## Homo sapiens CCN2 – CCN family member 2 (entries 1 to 260 of 520)

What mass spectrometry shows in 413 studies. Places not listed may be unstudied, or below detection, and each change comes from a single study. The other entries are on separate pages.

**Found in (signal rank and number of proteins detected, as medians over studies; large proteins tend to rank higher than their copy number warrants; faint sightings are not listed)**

lung microvascular endothelial cells	#41 of 4600 (1 study)
3D bone model	#72 of 3300 (1 study)
blood outgrowth endothelial cells	#200 of 8300 (1 study)
endothelial colony forming cells	#320 of 8300 (1 study)
cardiac endothelial cells	#330 of 8400 (1 study)
valve interstitial cells	#330 of 7600 (1 study)
internal thoracic artery endothelial cells	#220 of 3000 (1 study)
IMR-90 cells	#360 of 7500 (1 study)
liver endothelial cells	#380 of 8400 (1 study)
aortic smooth muscle cells	#340 of 5300 (1 study)
inner annulus fibrosus	#160 of 970 (1 study)
osteoblasts	#430 of 7100 (1 study)
cartilage	#130 of 620 (1 study)
NP/inner annulus fibrosus	#180 of 990 (1 study)
outer annulus fibrosus	#220 of 1500 (1 study)
ARPE-19 cells	#570 of 8300 (1 study)
nucleus pulposus	#190 of 830 (1 study)
iPSC-derived endothelial cells	#530 of 6700 (1 study)
astrocytes	#480 of 4800 (2 studies, 470 to 500)
brain endothelial cells	#660 of 8500 (1 study)
aortic endothelial cells	#570 of 6100 (2 studies, 430 to 720)
bone marrow-derived mesenchymal stromal cells	#190 of 650 (1 study)
HUVEC	#580 of 6300 (6 studies, 370 to 2300)
tumor pericytes	#590 of 5600 (1 study)
pancreatic stellate cells	#260 of 1000 (1 study)
kidney tubular epithelial cells	#810 of 9200 (1 study)
bone marrow mesenchymal stromal cells	#620 of 4800 (2 studies, 610 to 630)
fibroblasts (Homo sapiens with Murine respirovirus)	#760 of 7300 (1 study)
lung endothelial cells	#830 of 8500 (1 study)
CHME3 cells	#590 of 3800 (1 study)
coronary artery endothelial cells	#610 of 3900 (4 studies, 260 to 1500)
kidney endothelial cells	#990 of 8500 (1 study)
ECRF24 cells	#640 of 3300 (1 study)
DKFZ-BT40 cells	#860 of 5600 (1 study)
ES-2 cells	#810 of 4800 (1 study)
iPSC-derived astrocytes (Homo sapiens with JC polyomavirus)	#1000 of 7600 (1 study)
synovial fibroblasts	#760 of 4100 (2 studies, 730 to 800)
endothelial cells	#790 of 4300 (1 study)
AC16 cells (Homo sapiens with Severe acute respiratory syndrome coronavirus 2)	#810 of 4400 (1 study)
WI-38 cells	#620 of 2500 (1 study)
astrocytes (Homo sapiens with Human immunodeficiency virus 1 with Severe acute respiratory syndrome coronavirus 2)	#930 of 5600 (1 study)
astrocytes (Homo sapiens with Severe acute respiratory syndrome coronavirus 2)	#950 of 5600 (1 study)
urine	#500 of 1500 (5 studies, 320 to 590)
hTERT-BJ-5ta fibroblasts	#630 of 2300 (1 study)
aortic valve	#850 of 3800 (1 study)
aqueous humor	#430 of 940 (4 studies, 300 to 520)
cerebrospinal fluid	#480 of 1000 (8 studies, middle half 420 to 600)
cartilage chondrocytes	#820 of 3100 (1 study)
umbilical vein endothelial cells	#1100 of 5400 (5 studies, 620 to 1300)
dermal fibroblasts	#1200 of 5700 (6 studies, 590 to 3500)
mesenchymal stem cells	#1100 of 5100 (4 studies, 730 to 3900)
hTERT RPE-1 cells	#1300 of 7100 (3 studies, 1200 to 1800)
blood platelets	#680 of 1900 (3 studies, 620 to 1500)
DKFZ-BT66 cells	#1200 of 5700 (1 study)
OVCAR-8 cells	#1300 of 6600 (1 study)
retinal pigment epithelium	#1300 of 7100 (1 study)
bone marrow stromal cells	#880 of 2800 (2 studies, 800 to 950)
KURAMOCHI cells	#1200 of 5100 (1 study)
fibroblasts	#1300 of 5700 (6 studies, 820 to 2000)
HFFF2 cells	#1400 of 6700 (1 study)
dermal lymphatic endothelial cells	#1200 of 4600 (1 study)
CHLA-266 cells	#910 of 2700 (1 study)
carotid atherosclerotic plaque	#1200 of 4400 (1 study)
articular cartilage	#1100 of 3800 (2 studies, 240 to 2000)
cardiac fibroblasts	#1000 of 3200 (2 studies, 980 to 1100)
Calu-3 cells (Homo sapiens with Severe acute respiratory syndrome coronavirus 2)	#1600 of 7400 (4 studies, 1400 to 1800)
thoracic aorta	#1500 of 6800 (1 study)
articular chondrocytes	#1600 of 7200 (1 study)
bronchoalveolar lavage fluid	#820 of 2000 (1 study)
amniotic fluid cells	#880 of 2200 (2 studies, 260 to 1500)
foreskin fibroblasts	#1600 of 7200 (1 study)
hepatic stellate cells	#1500 of 6400 (1 study)
sweat	#570 of 920 (2 studies, 570 to 580)
olfactory neuroepithelial cells	#1000 of 2900 (1 study)
myotubes	#1200 of 3700 (2 studies, 1000 to 1300)
myoblasts	#1100 of 3400 (1 study)
Hs68 cells	#650 of 1200 (1 study)
skin fibroblasts	#1300 of 4500 (6 studies, 740 to 2100)
blood plasma	#660 of 1100 (2 studies, 510 to 810)
Calu-3 cells	#1800 of 7400 (2 studies, 1100 to 2400)
MRC-5 cells	#1300 of 3600 (2 studies, 810 to 1700)
LPS141 cells	#1700 of 6600 (1 study)
intervertebral disc	#790 of 1400 (1 study)
HT-1080 cells	#2000 of 8500 (2 studies, 1500 to 2500)
synovial membrane	#1800 of 7000 (1 study)
iPSC-derived astrocytes	#1800 of 6800 (4 studies, 1700 to 4200)
HFF-1 cells (Homo sapiens with Monkeypox virus)	#1200 of 3000 (1 study)
menstrual blood-derived mesenchymal stem cells	#800 of 1300 (1 study)
myoblasts (Homo sapiens with Zika virus)	#1300 of 3300 (1 study)
bone marrow mesenchymal progenitor cells	#1300 of 3500 (1 study)
embryoid bodies	#1900 of 7200 (1 study)
brain microvascular endothelial cells	#1700 of 5300 (3 studies, 890 to 2400)
MRC-5 cells (Homo sapiens with Simian adenovirus Y25 with Severe acute respiratory syndrome coronavirus 2)	#1800 of 5900 (1 study)
PANC-1 and stellate cell co-culture	#1100 of 2200 (1 study)
placenta barrier model	#2000 of 7000 (1 study)
iPSC-derived retinal pigment epithelium	#2100 of 7600 (1 study)
BT-549 cells	#1800 of 5400 (2 studies, 1400 to 2300)
germinal vesicle oocytes	#1900 of 6000 (1 study)
SK-N-SH cells (Homo sapiens with Severe acute respiratory syndrome coronavirus 2)	#1700 of 4600 (1 study)
meibomian gland carcinoma cells	#1600 of 3800 (1 study)
lentoid bodies	#2400 of 8700 (1 study)
iPSC-derived midbrain progenitor cells	#2100 of 6700 (1 study)
ACHN cells	#1500 of 3400 (1 study)
neuroepithelial stem cells	#1500 of 3200 (1 study)
embryonic stem cells	#2200 of 7100 (2 studies, 2200 to 2300)
mesangial cells	#2200 of 6800 (1 study)
U251 cells	#1800 of 4500 (2 studies, 1400 to 2200)
platelets	#1600 of 3500 (5 studies, 1200 to 2100)
BJ-5ta cells	#2200 of 6400 (1 study)
SNU-387 cells	#2200 of 6300 (2 studies)
MDA-MB-231 cells	#1900 of 4500 (20 studies, middle half 1300 to 2400)
HFFF2 cells (Homo sapiens with Human betaherpesvirus 5)	#2300 of 6800 (1 study)
prostate cancer cells	#1900 of 4500 (2 studies, 220 to 3600)
carotid artery	#1300 of 2200 (1 study)
Caki-2 cells	#1600 of 3300 (1 study)
RD cells (Homo sapiens with Enterovirus A71)	#1500 of 2600 (1 study)
NCI-H1650 cells	#1700 of 3300 (1 study)
fibroblasts (Homo sapiens with Human betaherpesvirus 5)	#2500 of 6900 (1 study)
BT40 cells	#2000 of 4600 (1 study)
Huh7 cells	#2800 of 8200 (5 studies, 1500 to 3800)
K029A cells	#2500 of 6300 (1 study)
pancreatic duct-like organoids	#2000 of 4200 (1 study)
pancreatic neuroendocrine neoplasm	#2600 of 7000 (1 study)
HepG2 cells	#2800 of 7800 (11 studies, middle half 2400 to 3400)
RPE1 cells	#2300 of 5100 (2 studies, 2200 to 2400)
alveolar type 2 epithelial cells	#1600 of 2600 (1 study)
NCI-H2030 cells	#2700 of 6500 (2 studies, 1600 to 3700)
Caco-2 cells (Homo sapiens with Severe acute respiratory syndrome coronavirus 2)	#2900 of 7400 (1 study)
blastocyst	#2500 of 5800 (1 study)
1BR3-hTERT cells	#2900 of 7400 (1 study)
HFFF-TERT fibroblasts (Homo sapiens with Vaccinia virus)	#2800 of 6900 (2 studies, 1900 to 3700)
dermal microvascular endothelial cells	#2700 of 6500 (1 study)
pleura	#2600 of 5500 (1 study)
mitral valve	#1900 of 3000 (1 study)
bone marrow mesenchymal stem cells	#2200 of 4000 (1 study)
KGN cells	#2200 of 4100 (3 studies, 2100 to 3500)
pancreatic tumor	#3200 of 8200 (2 studies, 2900 to 3500)
Caco-2 cells	#3000 of 7400 (1 study)
SK-MEL-2 cells	#2900 of 6600 (1 study)
Hs 578T cells	#2700 of 5600 (2 studies, 2000 to 3300)
renal proximal tubular epithelial cells	#3100 of 7500 (1 study)
C3A cells	#2100 of 3400 (1 study)
EA.hy926 cells	#3200 of 7900 (2 studies, 2700 to 3700)
AGS cells	#3000 of 6500 (2 studies, 2700 to 3300)
DAOY cells	#2900 of 5900 (2 studies, 1800 to 4000)
dental pulp stem cells	#2500 of 4400 (1 study)
HFF-1 cells	#2600 of 4700 (4 studies, 910 to 5200)
iPSC-derived cardiac cells	#3100 of 6800 (1 study)
WM239A cells	#3200 of 7200 (1 study)
neural stem cells	#3500 of 8400 (2 studies, 1700 to 5400)
liver spheroids	#3000 of 5900 (1 study)
RS4;11 cells	#3000 of 5800 (1 study)
liver sinusoidal endothelial cells	#3300 of 6800 (1 study)
glioma stem cells	#3400 of 7000 (1 study)
iPSC-derived dopaminergic neurons	#3800 of 8800 (1 study)
HMC3 cells	#3700 of 8100 (2 studies, 1800 to 5500)
luminal progenitor cells	#3100 of 5800 (1 study)
renal proximal tubular epithelial cells (Homo sapiens with BK polyomavirus)	#3600 of 7500 (1 study)
VL-17A cells	#3200 of 6100 (1 study)
HFFF-TERT fibroblasts (Homo sapiens with Human betaherpesvirus 5)	#3500 of 7000 (2 studies, 2300 to 4700)
SW1990 cells	#3600 of 7000 (1 study)
PC-3 cells	#4000 of 9000 (1 study)
SK-OV-3 cells	#3000 of 4900 (1 study)
left atrium	#3100 of 5300 (1 study)
iPSC-derived cardiomyocytes	#3500 of 6500 (3 studies, 2900 to 6600)
cholangiocytes	#3800 of 7500 (1 study)
Huh7 cells (Homo sapiens with Severe acute respiratory syndrome coronavirus 2)	#3800 of 7600 (1 study)
cardiac organoids	#3100 of 5100 (2 studies, 2300 to 3900)
U2OS cells	#3600 of 6700 (5 studies, 1700 to 5400)
iPSC-derived myoblasts	#3400 of 5700 (1 study)
occipital artery	#2900 of 4200 (1 study)
cancer-associated fibroblasts	#3700 of 6700 (2 studies, 3200 to 4100)
A549 cells (Homo sapiens with Influenza A virus)	#4400 of 8600 (1 study)
SK-MEL-28 cells	#4900 of 11000 (1 study)
right atrium	#3500 of 5300 (1 study)
PANC-1 cells	#4100 of 7500 (4 studies, 2400 to 5600)
HFFF-TERT fibroblasts (Homo sapiens with human cytomegalovirus)	#3600 of 5800 (1 study)
peripheral blood mononuclear cells	#3900 of 6500 (2 studies, 3600 to 4100)
Merkel cell carcinoma xenograft tumor (Homo sapiens with Mus musculus)	#5100 of 11000 (1 study)
MDA-MB-468 cells	#5200 of 11000 (1 study)
pancreatic stroma	#3700 of 5300 (1 study)
HAP1 cells	#4400 of 7600 (1 study)
MelJuSo cells	#4100 of 6700 (1 study)
induced pluripotent stem cells	#4500 of 7900 (7 studies, 1200 to 5600)
MFM223 and MDA-MB-231 cells	#4300 of 6900 (1 study)
breast	#4000 of 5900 (1 study)
SK-MEL-147 cells	#4700 of 8000 (1 study)
tumor	#4200 of 6200 (1 study)
293T cells (Homo sapiens with Severe acute respiratory syndrome coronavirus 2)	#4700 of 7600 (1 study)
293T cells	#4700 of 7600 (1 study)
2-cell embryo	#4200 of 6100 (1 study)
lung	#5400 of 9800 (2 studies, 5100 to 5700)
iPSC-derived neurons	#4700 of 7400 (2 studies, 3800 to 5600)
THP-1 macrophages (Homo sapiens with Vaccinia virus)	#4700 of 7200 (1 study)
Ewing sarcoma cells	#4800 of 7300 (1 study)
kidney tubulointerstitium	#4600 of 6800 (1 study)
QBI-293 cells	#4700 of 7000 (1 study)
N/TERT-1 keratinocytes	#4700 of 6900 (1 study)
urothelial cells	#4900 of 7500 (1 study)
urothelial cells (Homo sapiens with BK polyomavirus)	#4900 of 7500 (1 study)
liver metastasis	#4700 of 7000 (1 study)
A549 cells	#5600 of 9300 (3 studies, 2400 to 5800)
metastatic pancreatic ductal adenocarcinoma tumor	#4800 of 7000 (1 study)
BLM cells	#5400 of 7700 (1 study)
HCT116 cells	#6100 of 9900 (2 studies, 5000 to 7300)
NCI-H1975 cells	#5500 of 7900 (1 study)
1321N1 cells	#6600 of 11000 (1 study)

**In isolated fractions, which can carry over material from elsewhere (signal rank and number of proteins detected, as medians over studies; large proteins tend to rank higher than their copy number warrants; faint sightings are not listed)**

HUVEC, culture medium	#8 of 3100 (1 study)
SW1573 cells, culture medium	#6 of 970 (1 study)
brain microvascular endothelial cells, extracellular vesicles	#39 of 1500 (1 study)
H2228 cells, culture medium	#40 of 1300 (1 study)
mesenchymal stromal cells, extracellular vesicles	#63 of 2200 (1 study)
HUVEC, extracellular matrix deposit	#62 of 1700 (1 study)
KM12L4a cells, culture medium	#90 of 2700 (1 study)
keratinocytes, culture medium	#68 of 1400 (2 studies, 63 to 72)
induced pluripotent stem cells, culture medium	#74 of 1600 (1 study)
LN-308 cells, culture medium	#64 of 1100 (1 study)
endothelial cells, extracellular vesicles	#71 of 1100 (1 study)
UM-UC-3 cells, extracellular matrix	#57 of 650 (1 study)
RKO cells, culture medium	#110 of 2200 (1 study)
PANC-1 cells, culture medium	#110 of 2200 (2 studies, 69 to 150)
MDA-MB-231 cells, culture medium	#120 of 2700 (3 studies, 6 to 350)
stem cells from human exfoliated deciduous teeth, culture medium	#130 of 2100 (1 study)
AsPC-1 cells, culture medium	#110 of 1300 (1 study)
iPSC-derived astrocytes, culture medium	#180 of 3100 (1 study)
N/TERT keratinocytes, culture medium	#91 of 740 (1 study)
mesenchymal progenitors, culture medium	#47 of 190 (1 study)
bone marrow mesenchymal stromal cells, culture medium	#160 of 1900 (1 study)
MDA-MB-468 cells, culture medium	#180 of 2400 (1 study)
J82 cells, extracellular matrix	#81 of 430 (1 study)
T24 cells, extracellular matrix	#120 of 880 (1 study)
MDA-MB-231 cells, exosomes	#92 of 530 (1 study)
HS-5 cells, culture medium	#180 of 1900 (1 study)
platelets, secretome	#180 of 1900 (1 study)
fibroblasts, culture medium	#96 of 510 (2 studies, 5 to 190)
lung cancer cell lines, culture medium	#280 of 4100 (1 study)
Huh7 cells, culture medium	#170 of 1400 (1 study)
myotubes, culture medium	#230 of 2500 (1 study)
IMR-90 cells, insoluble fraction	#400 of 7300 (1 study)
3D bone model, culture medium	#230 of 2300 (1 study)
pancreatic stellate cells, culture medium	#230 of 2100 (1 study)
YTS-1 cells, extracellular vesicles	#100 of 410 (1 study)
breast cancer cell lines, culture medium	#200 of 1500 (1 study)
H1650 cells, culture medium	#150 of 730 (1 study)
amniotic mesenchymal stem cells, culture medium	#170 of 970 (1 study)
MDA-MB-231 cells, extracellular vesicles	#240 of 1800 (4 studies, 190 to 600)
MIHA cells, extracellular vesicles	#240 of 1800 (1 study)
aorta, heparin cation exchange peak	#250 of 1900 (1 study)
endometrial stromal cells, culture medium	#140 of 620 (1 study)
HepG2 cells, culture medium	#200 of 1100 (1 study)
bone marrow mesenchymal stem cells, culture medium	#170 of 760 (2 studies, 160 to 190)
H1703 cells, culture medium	#220 of 1100 (1 study)
SW480 cells, culture medium	#510 of 5100 (1 study)
iPSC-derived cardiac fibroblast matrix, decellularized extracellular matrix	#550 of 5700 (1 study)
SUIT-2 cells, culture medium	#320 of 1900 (1 study)
colorectal cancer organoids, culture medium	#440 of 3700 (1 study)
cancer-associated fibroblasts, culture medium	#470 of 4100 (1 study)
adipose-derived stem cells, culture medium	#210 of 700 (1 study)
dental pulp stem cells, culture medium	#390 of 2300 (1 study)
HCT116 cells, culture medium	#420 of 2400 (1 study)